== LOC100820540 (Prolyl endopeptidase) in Glycine max ==

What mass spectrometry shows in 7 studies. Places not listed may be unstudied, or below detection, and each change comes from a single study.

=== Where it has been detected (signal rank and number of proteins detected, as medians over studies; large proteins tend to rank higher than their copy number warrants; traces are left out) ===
root: #450 of 5500 (1 study)
leaf: #840 of 4500 (2 studies, 620 to 1100)
seed: #950 of 3500 (1 study)
tofu: #740 of 1300 (1 study)
alternative protein food: #1800 of 4300 (1 study)
radicle: #1500 of 3100 (1 study)